Title: Oryza sativa SAM2 (S-adenosylmethionine synthase 2) [P93438]

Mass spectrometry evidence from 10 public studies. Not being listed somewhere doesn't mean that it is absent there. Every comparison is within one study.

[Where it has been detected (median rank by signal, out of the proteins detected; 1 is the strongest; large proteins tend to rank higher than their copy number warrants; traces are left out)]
- leaf (Oryza sativa with Magnaporthe oryzae): no. 36 of 2300 (1 study)
- shoot: no. 92 of 4300 (1 study)
- leaf: no. 110 of 6200 (7 studies, 25 to 4000)
- shoot (Oryza sativa with Rhizoctonia solani): no. 99 of 4300 (1 study)
- seed: no. 270 of 6000 (1 study)
- leaf (Oryza sativa with Schizotetranychus oryzae): no. 100 of 510 (1 study)
- seedling: no. 520 of 4200 (1 study)
- cultured cells: no. 440 of 1900 (1 study)

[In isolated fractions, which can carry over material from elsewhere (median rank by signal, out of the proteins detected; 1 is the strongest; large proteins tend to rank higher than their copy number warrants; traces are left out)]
- shoot, extracellular vesicles: no. 680 of 3900 (1 study)

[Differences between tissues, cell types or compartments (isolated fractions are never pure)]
- seed vs leaf — Oryza sativa — 3.7× lower (n=3)